Chlorocebus sabaeus MGAT1 – Mannosyl (alpha-1,3-)-glycoprotein beta-1,2-N-acetylglucosaminyltransferase

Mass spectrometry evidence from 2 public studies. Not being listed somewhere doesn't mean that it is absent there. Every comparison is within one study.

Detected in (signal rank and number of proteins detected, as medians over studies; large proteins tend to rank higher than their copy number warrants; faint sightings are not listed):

- Vero E6 cells [no. 3800 of 6100 (1 study)]
- Vero E6 cells (Chlorocebus sabaeus with Severe acute respiratory syndrome coronavirus 2) [no. 3800 of 6100 (1 study)]
- COS-7 cells [no. 4400 of 7900 (1 study)]